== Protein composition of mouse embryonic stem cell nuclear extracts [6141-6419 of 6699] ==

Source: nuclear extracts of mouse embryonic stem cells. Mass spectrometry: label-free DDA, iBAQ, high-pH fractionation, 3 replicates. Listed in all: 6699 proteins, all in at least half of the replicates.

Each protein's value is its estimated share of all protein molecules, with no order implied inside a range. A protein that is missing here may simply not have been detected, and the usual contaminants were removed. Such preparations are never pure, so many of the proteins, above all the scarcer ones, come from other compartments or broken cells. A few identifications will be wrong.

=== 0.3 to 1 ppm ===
Gene,Protein,Usual location
Acp2,Lysosomal acid phosphatase,lysosome
Adck5,Uncharacterized aarF domain-containing protein kinase 5,membrane
Ahcyl2,Putative adenosylhomocysteinase 3,cytoplasm and microsome
Akap13,A-kinase anchor protein 13,cytoplasm and cytosol
Amz2,Archaemetzincin-2,
Ankrd50,Ankyrin repeat domain 50,
Araf,Serine/threonine-protein kinase A-Raf,
Arhgap10,Rho GTPase-activating protein 10,cytoplasm and perinuclear region
Arih2,E3 ubiquitin-protein ligase ARIH2,nucleus and cytoplasm
Atp23,Mitochondrial inner membrane protease ATP23 homolog,
Atxn7,Ataxin-7,nucleus and nucleolus
Bahd1,Bromo adjacent homology domain-containing 1 protein,nucleus and chromosome
Bloc1s5,Biogenesis of lysosome-related organelles complex 1 subunit 5,
Bmi1,Polycomb complex protein BMI-1,nucleus and cytoplasm
Brd10,Bromodomain containing 10,
Cacna1a,Voltage-dependent P/Q-type calcium channel subunit alpha-1A,cell membrane
Ccdc15,Coiled-coil domain-containing protein 15,cytoplasm and cytoskeleton
Ccdc18,Coiled-coil domain-containing protein 18,cytoplasm and cytoskeleton
Ccdc91,Coiled-coil domain-containing protein 91,membrane and Golgi
Ccp110,Centriolar coiled-coil protein of 110 kDa,cytoplasm and cytoskeleton
Cdin1,CDAN1-interacting nuclease 1,nucleus and cytoplasm
Cep170b,Centrosomal protein of 170 kDa protein B,cytoplasm and cytoskeleton
Cfap36,Cilia- and flagella-associated protein 36,nucleus and cytoplasm
Clstn1,Calsyntenin-1,postsynaptic cell membrane and endoplasmic reticulum
Cpped1,Serine/threonine-protein phosphatase CPPED1,cytoplasm
Dcp1b,mRNA-decapping enzyme 1B,cytoplasm and nucleus
Dcun1d4,DCN1-like protein 4,nucleus
Dennd4c,DENN domain-containing protein 4C,cytoplasmic vesicle membrane and cell membrane
Dffb,DNA fragmentation factor subunit beta,cytoplasm and nucleus
Dgka,Diacylglycerol kinase alpha,cytoplasm and cytosol
Dgkz,Diacylglycerol kinase zeta,nucleus and cytoplasm
Dis3l2,DIS3-like exonuclease 2,cytoplasm and p-body
Dlgap4,Disks large-associated protein 4,membrane
Dnah3,Dynein axonemal heavy chain 3,cytoplasm and cytoskeleton
Dnajc6,Auxilin,cytoplasmic vesicle and clathrin-coated vesicle
Dpp9,Dipeptidyl peptidase 9,cytoplasm and cytosol
Dtx3,Probable E3 ubiquitin-protein ligase DTX3,cytoplasm
Dync2li1,Cytoplasmic dynein 2 light intermediate chain 1,cytoplasm and cell projection
Ephb4,Ephrin type-B receptor 4,cell membrane
Fam110b,Protein FAM110B,cytoplasm and cytoskeleton
Fan1,Fanconi-associated nuclease 1,nucleus
Fars2,"Phenylalanine--tRNA ligase, mitochondrial",mitochondrion
Fastkd3,"FAST kinase domain-containing protein 3, mitochondrial",mitochondrion
Fbxo3,F-box only protein 3,nucleus
Fbxo31,F-box only protein 31,cytoplasm and cytoskeleton
Fhip2a,FHF complex subunit HOOK interacting protein 2A,
Fkrp,Ribitol 5-phosphate transferase FKRP,Golgi and secreted
Fn3krp,Ketosamine-3-kinase,
Fndc3b,Fibronectin type III domain-containing protein 3B,membrane
Focad,Focadhesin,cell junction and focal adhesion
Foxh1,Forkhead box protein H1,nucleus
Fsd1l,FSD1-like protein,
Fyn,Tyrosine-protein kinase Fyn,cytoplasm and nucleus
Gan,Gigaxonin,cytoplasm and cytoskeleton
Garre1,Granule associated Rac and RHOG effector 1,
Gfpt1,Glutamine--fructose-6-phosphate aminotransferase [isomerizing] 1,
Gm28043,E3 ubiquitin-protein ligase RNF8,
Gm4631,Predicted gene 4631,
Gnao1,Guanine nucleotide-binding protein G(o) subunit alpha,cell membrane and membrane
Gpatch2,G patch domain-containing protein 2,nucleus and nucleolus
Gpx7,Glutathione peroxidase 7,secreted
Gspt2,Eukaryotic peptide chain release factor GTP-binding subunit ERF3B,cytoplasm
H2bw2,H2B.W histone 2,
Hap1,Huntingtin-associated protein 1,cytoplasm and presynapse
Hectd1,E3 ubiquitin-protein ligase HECTD1,
Hgh1,Protein HGH1 homolog,
Ift172,Intraflagellar transport protein 172 homolog,cell projection and cilium
Inppl1,"Phosphatidylinositol 3,4,5-trisphosphate 5-phosphatase 2",cytoplasm and cytosol
Iqcc,IQ domain-containing protein C,
Iqce,IQ domain-containing protein E,cell projection and cilium membrane
Iscu,Iron-sulfur cluster assembly enzyme ISCU,mitochondrion
Itpk1,Inositol-tetrakisphosphate 1-kinase,
Itpka,Inositol-trisphosphate 3-kinase A,cytoplasm and cytoskeleton
Ivd,"Isovaleryl-CoA dehydrogenase, mitochondrial",mitochondrion
Katnbl1,KATNB1-like protein 1,nucleus and cytoplasm
Kctd2,BTB/POZ domain-containing protein KCTD2,
Kctd20,BTB/POZ domain-containing protein KCTD20,cytoplasm
Kif1b,Kinesin-like protein KIF1B,cytoplasm and cytoskeleton
Kif7,Kinesin-like protein KIF7,cell projection and cilium
Lama5,Laminin subunit alpha-5,secreted and extracellular space
Lamb2,Laminin subunit beta-2,secreted and extracellular space
Lars2,"Probable leucine--tRNA ligase, mitochondrial",mitochondrion
Lca5,Lebercilin,cytoplasm and cytoskeleton
Lss,Lanosterol synthase,endoplasmic reticulum
Mark4,MAP/microtubule affinity-regulating kinase 4,cytoplasm and cytoskeleton
Mgat4b,"Alpha-1,3-mannosyl-glycoprotein 4-beta-N-acetylglucosaminyltransferase B",Golgi
Mical3,[F-actin]-monooxygenase MICAL3,cytoplasm and cell cortex
Mier3,Mesoderm induction early response protein 3,nucleus
Mitf,Microphthalmia-associated transcription factor,nucleus and cytoplasm
Mpi,Mannose-6-phosphate isomerase,cytoplasm
Mpp2,MAGUK p55 subfamily member 2,cell projection and dendrite
Mtmr3,"Phosphatidylinositol-3,5-bisphosphate 3-phosphatase MTMR3",cytoplasm and cytosol
Myh6/Myh7,Myosin-6,cytoplasm and myofibril
Myorg,Myogenesis-regulating glycosidase,nucleus and endoplasmic reticulum
Nab2,NGFI-A-binding protein 2,nucleus
Nadk2,"NAD kinase 2, mitochondrial",mitochondrion
Ndufaf6,"NADH dehydrogenase (ubiquinone) complex I, assembly factor 6",mitochondrion
Nid1,Nidogen-1,secreted and extracellular space
Nin,Ninein,cytoplasm and cytoskeleton
Ninl,Ninein-like protein,cytoplasm and cytoskeleton
Nrip1,Nuclear receptor-interacting protein 1,nucleus
Nrk,Nik-related protein kinase,
Ocrl,Inositol polyphosphate 5-phosphatase OCRL,cytoplasmic vesicle and phagosome membrane
Osbpl10,Oxysterol-binding protein-related protein 10,cytoplasm and cytoskeleton
Paox,Peroxisomal N(1)-acetyl-spermine/spermidine oxidase,peroxisome and cytoplasm
Per1,Period circadian protein homolog 1,nucleus and cytoplasm
Pgm3,Phosphoacetylglucosamine mutase,
Phactr4,Phosphatase and actin regulator 4,cytoplasm and cell projection
Pipox,Peroxisomal sarcosine oxidase,peroxisome
Pla2g6,85/88 kDa calcium-independent phospholipase A2,cytoplasm and cell membrane
Plekhg1,"Pleckstrin homology domain containing, family G (with RhoGef domain) member 1",
Pnpla2,Patatin-like phospholipase domain-containing protein 2,lipid droplet and cell membrane
Pnrc1,Proline-rich nuclear receptor coactivator 1,
Ppm1b,Protein phosphatase 1B,cytoplasm and cytosol
Ppp1r13l,RelA-associated inhibitor,cytoplasm and nucleus
Ppp2r2d,Serine/threonine-protein phosphatase 2A 55 kDa regulatory subunit B delta isoform,cytoplasm
Pten,"Phosphatidylinositol 3,4,5-trisphosphate 3-phosphatase and dual-specificity protein phosphatase PTEN",cytoplasm and nucleus
Pus7l,Pseudouridylate synthase PUS7L,
R3hcc1,R3H and coiled-coil domain-containing protein 1,
Rab27a,Ras-related protein Rab-27A,membrane and melanosome
Rad9a,Cell cycle checkpoint control protein RAD9A,nucleus
Ralgapa2,Ral GTPase-activating protein subunit alpha-2,cytoplasm
Rasgrp2,RAS guanyl-releasing protein 2,cytoplasm and cytosol
Rb1,Retinoblastoma-associated protein,nucleus and cytoplasm
Rbm41,RNA-binding protein 41,
Rev1,DNA repair protein REV1,nucleus
Rgs12,Regulator of G-protein signaling 12,nucleus and cytoplasm
Rnf149,E3 ubiquitin-protein ligase RNF149,membrane
Rnf216,E3 ubiquitin-protein ligase RNF216,cytoplasm and cytoplasmic vesicle
Rnf34,E3 ubiquitin-protein ligase RNF34,cell membrane and endomembrane system
Rnpep,Aminopeptidase B,secreted
Rtkn2,Rhotekin-2,
Scai,Protein SCAI,membrane and nucleus
Scaper,S phase cyclin A-associated protein in the ER,
Senp5,Sentrin-specific protease 5,nucleus and nucleolus
Sepsecs,O-phosphoseryl-tRNA(Sec) selenium transferase,cytoplasm
Setd1b,Histone-lysine N-methyltransferase SETD1B,nucleus and chromosome
Sfmbt1,Scm-like with four MBT domains protein 1,nucleus
Sh3bp5l,SH3 domain-binding protein 5-like,
Sh3glb2,Endophilin-B2,cytoplasm
Sh3kbp1,SH3 domain-containing kinase-binding protein 1,cytoplasm and cytoskeleton
Sidt2,SID1 transmembrane family member 2,lysosome and cell membrane
Six5,Homeobox protein SIX5,nucleus
Slc43a2,Large neutral amino acids transporter small subunit 4,cell membrane and basolateral cell membrane
Slc9a6,Sodium/hydrogen exchanger 6,endosome membrane and recycling endosome membrane
Smc1b,Structural maintenance of chromosomes protein 1B,nucleus and chromosome
Smtnl2,Smoothelin-like protein 2,
Srek1ip1,Protein SREK1IP1,
Stk40,Serine/threonine-protein kinase 40,nucleus and cytoplasm
Synpo2,Synaptopodin-2,nucleus and cytoplasm
Syvn1,E3 ubiquitin-protein ligase synoviolin,endoplasmic reticulum
Tbce,Tubulin-specific chaperone E,cytoplasm and cytoskeleton
Tctn1,Tectonic-1,cytoplasm and cytoskeleton
Tctn2,Tectonic-2,membrane and cytoplasm
Thoc2l,THO complex subunit 2,
Tkfc,Triokinase/FMN cyclase,
Tmem79,Transmembrane protein 79,lysosome and Golgi
Trappc12,Trafficking protein particle complex subunit 12,endoplasmic reticulum and nucleus
Trappc8,Trafficking protein particle complex 8,
Trpm7,Transient receptor potential cation channel subfamily M member 7,cell membrane and cytoplasmic vesicle membrane
Trpv2,Transient receptor potential cation channel subfamily V member 2,cell membrane and cytoplasm
Tti1,TELO2-interacting protein 1 homolog,cytoplasm
Tut7,Terminal uridylyltransferase 7,cytoplasm
Ube2q1,Ubiquitin-conjugating enzyme E2 Q1,nucleus and cell projection
Ube3b,Ubiquitin-protein ligase E3B,postsynaptic density
Usp31,Ubiquitin carboxyl-terminal hydrolase,
Usp34,Ubiquitin carboxyl-terminal hydrolase 34,
Vps13c,Intermembrane lipid transfer protein VPS13C,mitochondrion and lipid droplet
Wars2,"Tryptophan--tRNA ligase, mitochondrial",mitochondrion
Wdr35,WD repeat-containing protein 35,cytoplasm and cytoskeleton
Xpr1,Solute carrier family 53 member 1,cell membrane
Zfhx2,Zinc finger homeobox protein 2,nucleus
Zfp420,Zfp420 protein,
Zfp777,Zinc finger protein 777,
Zfp874a,Regulator of sex-limitation candidate 15,
Zfp90,Zinc finger protein 90,nucleus
Zfp948,Zinc finger protein 948,
Zfp953,Uncharacterized protein,
Zfp960,Zinc finger protein 960,
Zfp976,Zinc finger protein 976,
Zkscan4,Zinc finger with KRAB and SCAN domains 4,
Znf12,Zinc finger protein 12,nucleus
Znf629,Zinc finger protein 629,nucleus

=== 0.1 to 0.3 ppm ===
Gene,Name,Usual location
2700097O09Rik,RIKEN cDNA 2700097O09 gene,
Aacs,Acetoacetyl-CoA synthetase,cytoplasm and cytosol
Ambra1,Activating molecule in BECN1-regulated autophagy protein 1,endoplasmic reticulum and cytoplasm
Ank2,Ankyrin-2,cytoplasm and cytoskeleton
Ap1g2,AP-1 complex subunit gamma-like 2,Golgi and cytoplasmic vesicle membrane
Apba3,Amyloid-beta A4 precursor protein-binding family A member 3,cytoplasm and perinuclear region
Arhgap26,Rho GTPase-activating protein 26,cell junction and focal adhesion
Armc5,Armadillo repeat-containing protein 5,nucleus and chromosome
Armc9,LisH domain-containing protein ARMC9,cytoplasm and cytoskeleton
Aspm,Abnormal spindle-like microcephaly-associated protein homolog,cytoplasm and cytoskeleton
Bcar1,Breast cancer anti-estrogen resistance protein 1,cell junction and focal adhesion
Bspry,B box and SPRY domain-containing protein,cytoplasm and membrane
Cbx8,Chromobox protein homolog 8,nucleus and chromosome
Chka,Choline kinase alpha,cytoplasm and cytosol
Cnksr3,Connector enhancer of kinase suppressor of ras 3,cytoplasm and apical cell membrane
Coq8a,"Atypical kinase COQ8A, mitochondrial",mitochondrion
Dennd2c,DENN domain-containing protein 2C,
Dpysl5,Dihydropyrimidinase-related protein 5,cytoplasm
Dtna,Dystrobrevin alpha,cytoplasm and synapse
Edem3,ER degradation-enhancing alpha-mannosidase-like protein 3,endoplasmic reticulum
Elmo3,Engulfment and cell motility protein 3,cytoplasm
Eml2,Echinoderm microtubule-associated protein-like 2,cytoplasm and cytoskeleton
Epb41l4b,Band 4.1-like protein 4B,cytoplasm and cell junction
Epm2aip1,EPM2A-interacting protein 1,endoplasmic reticulum
Ext1,Exostosin-1,Golgi and endoplasmic reticulum
Fat1,FAT atypical cadherin 1,
Get1,Guided entry of tail-anchored proteins factor 1,endoplasmic reticulum
Gpx8,Probable glutathione peroxidase 8,membrane
Hist1h2aa,Histone H2A,
Klc4,Kinesin light chain 4,cytoplasm and cytoskeleton
Kmt2e,Inactive histone-lysine N-methyltransferase 2E,chromosome and cytoplasm
Lcorl,Ligand-dependent nuclear receptor corepressor-like protein,nucleus
Ldlrap1,Low density lipoprotein receptor adapter protein 1,cytoplasm
Lifr,Leukemia inhibitory factor receptor,cell membrane and secreted
Lrch3,DISP complex protein LRCH3,cytoplasm
Lysmd1,LysM and putative peptidoglycan-binding domain-containing protein 1,
Mageb4,Melanoma-associated antigen B4,cytoplasm
Mkrn3,E3 ubiquitin-protein ligase makorin-3,nucleus
Mlh3,MutL homolog 3,
Mocs1,Molybdenum cofactor biosynthesis protein 1,
Mtmr1,Phosphatidylinositol-3-phosphate phosphatase MTMR1,cell membrane and cytoplasm
Nbas,Neuroblastoma amplified sequence,
Nckap5l,Nck-associated protein 5-like,cytoplasm and cytoskeleton
Nfkb2,Nuclear factor NF-kappa-B p100 subunit,nucleus and cytoplasm
Niban1,Protein Niban 1,cytoplasm and membrane
Nprl3,GATOR1 complex protein NPRL3,lysosome
Nr1h2/Nr1h3,Oxysterols receptor LXR-beta,nucleus
Nr6a1,Nuclear receptor subfamily 6 group A member 1,nucleus
Nucb2,Nucleobindin-2,cytoplasm and perikaryon
Obi1,ORC ubiquitin ligase 1,chromosome
Osbpl2,Oxysterol-binding protein-related protein 2,cytoplasm and cytosol
Pcyt1a,Choline-phosphate cytidylyltransferase A,cytoplasm and cytosol
Pign,GPI ethanolamine phosphate transferase 1,endoplasmic reticulum
Pik3cb,"Phosphatidylinositol 4,5-bisphosphate 3-kinase catalytic subunit beta isoform",cytoplasm and nucleus
Plcg1,"1-phosphatidylinositol 4,5-bisphosphate phosphodiesterase gamma-1",cell projection and lamellipodium
Pnpla7,Patatin-like phospholipase domain-containing protein 7,endoplasmic reticulum and lipid droplet
Poc1b,POC1 centriolar protein homolog B,cytoplasm and cytoskeleton
Ppl,Periplakin,cell junction and desmosome
Ppm1m,Protein phosphatase 1M,nucleus
Ppp1r13b,Apoptosis-stimulating of p53 protein 1,cytoplasm and nucleus
Prdm4,PR domain zinc finger protein 4,nucleus
Q149G0,UPF0561 protein C2orf68 homolog,
Q3TEI4,Uncharacterized protein C15orf39 homolog,
Q8C4P0,Uncharacterized protein KIAA1958 homolog,
Raf1,RAF proto-oncogene serine/threonine-protein kinase,cytoplasm and cell membrane
Rasa1,Ras GTPase-activating protein 1,
Rc3h2,Roquin-2,cytoplasm and p-body
Rev3l,DNA polymerase zeta catalytic subunit,nucleus
Rhbdf1,Inactive rhomboid protein 1,endoplasmic reticulum and Golgi
Ripk3,Receptor-interacting serine/threonine-protein kinase 3,cytoplasm and cytosol
Sash1,SAM and SH3 domain-containing protein 1,cytoplasm
Scrn1,Secernin-1,cytoplasm
Sh2b1,SH2B adapter protein 1,cytoplasm and membrane
Shtn1,Shootin-1,perikaryon and cell projection
Slc25a42,Mitochondrial coenzyme A transporter SLC25A42,mitochondrion
Slc4a11,Solute carrier family 4 member 11,cell membrane and basolateral cell membrane
Spin4,Spindlin-4,cytoplasm and nucleus
Tcf12,Transcription factor 12,nucleus
Telo2,Telomere length regulation protein TEL2 homolog,cytoplasm and membrane
Tgfb1,Transforming growth factor beta-1 proprotein,secreted and extracellular space
Thada,tRNA (32-2'-O)-methyltransferase regulator THADA,
Traf2,TNF receptor-associated factor 2,cytoplasm
Trafd1,TRAF-type zinc finger domain-containing protein 1,
Tysnd1,Peroxisomal leader peptide-processing protease,peroxisome
Ubac1,Ubiquitin-associated domain-containing protein 1,cytoplasm
Usp53,Ubiquitin carboxyl-terminal hydrolase 53,cell junction and tight junction
Wdr25,WD repeat-containing protein 25,
Wdr81,WD repeat-containing protein 81,early endosome membrane and late endosome membrane
Zfp120,Zinc finger protein 120,nucleus
Zfp68,Zinc finger protein 68,
Zfp747l1,Zinc finger protein 747 like 1,
Znf608,Zinc finger protein 608,
Znf628,Zinc finger protein 628,nucleus
Znf76,Zinc finger protein 76,nucleus
Znfx1,NFX1-type zinc finger-containing protein 1,mitochondrion and cytoplasm
Zscan18,Zinc finger and SCAN domain containing 18,